**Homo sapiens ZNF250 Zinc finger protein 250**

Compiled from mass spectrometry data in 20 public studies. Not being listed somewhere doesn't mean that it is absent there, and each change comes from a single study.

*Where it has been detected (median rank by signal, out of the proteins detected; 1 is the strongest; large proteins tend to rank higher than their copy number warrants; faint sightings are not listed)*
22Rv1 cells  no. 3100 of 7300 (1 study)
PEO1 cells  no. 3100 of 6300 (1 study)
OV231 cells  no. 4200 of 7200 (1 study)
D283 Med cells  no. 5100 of 9600 (1 study)
NCI-H660 cells  no. 5800 of 9500 (1 study)
induced pluripotent stem cells  no. 5500 of 8000 (1 study)
HEK293 cells  no. 6600 of 10000 (2 studies, 6100 to 7100)
Merkel cell carcinoma xenograft tumor (Homo sapiens with Mus musculus)  no. 7000 of 11000 (1 study)
Huh7 cells  no. 7200 of 11000 (1 study)
HCT116 cells  no. 7500 of 11000 (1 study)
SK-MEL-28 cells  no. 7500 of 11000 (1 study)

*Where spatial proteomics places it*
nucleus  NCI-H1975 cells, NCI-H2009 cells, NCI-H727 cells, iNeurons

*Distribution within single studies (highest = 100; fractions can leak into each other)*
HCC1187 cells 100, MCF7 cells 59, HCC1937 cells 53, HCC1569 cells 53, down to HCC1954 cells 29
HCC1419 cells 100, MCF7 cells 45, HCC1143 cells 44, CAL-51 cells 33, down to BT-20 cells 16
HCC1937 cells 100, SUM185PE cells 79, BT-549 cells 73, MDA-MB-453 cells 72, down to MDA-MB-231 cells 49

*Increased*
day 14 of neuronal induction vs undifferentiated iPSCs, in human iPSC-derived cells carrying doxycycline-inducible NGN2, cultured feeder-free: 1.7x (n=3)
day 10 of neuronal differentiation vs undifferentiated iPSCs, in human KOLF2.1J iPSCs differentiated into neurons in culture: 3.3x (n=5)
day 14 of neuronal differentiation vs undifferentiated iPSCs, in human KOLF2.1J iPSCs differentiated into neurons in culture: 3.2x (n=5)
day 21 of neuronal differentiation vs undifferentiated iPSCs, in human KOLF2.1J iPSCs differentiated into neurons in culture: 2x (n=5)
large cell neuroendocrine carcinoma vs adenocarcinoma, in early-stage non-small cell lung cancer tumours: 1.8x (n=10)
vvDD-IL2 vaccinia virus infection vs mock, in human PANC-1 pancreatic carcinoma cells: 1.4x (n=4)

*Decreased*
PHD2 and GSTP1 double knockout vs control, in human HT29 colorectal cancer cells: 2x (n=3)
induced hepatocytes vs iPSCs, both control, in induced hepatocytes differentiated from human iPSCs in culture vs human induced pluripotent stem cells: 2.9x (n=5)
long-term estrogen-deprived (LTED) vs parental, both serum-starved and unstimulated, in human MCF7 breast cancer cells: 2.1x (n=3)

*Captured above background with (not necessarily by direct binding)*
FOXA1-BioID vs GFP-BioID, in streptavidin pull-downs of BioID fusions from human NCI-H660 cells: 250x (n=3)
FOXA2-BioID vs GFP-BioID, in streptavidin pull-downs of BioID fusions from human NCI-H660 cells: 190x (n=3)

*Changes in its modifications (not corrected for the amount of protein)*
S134 phosphorylation (P15622): brigatinib (2.5 µM, 24 h) vs untreated, in human OVCAR-8 ovarian cancer cells: 1.3x higher (n=3)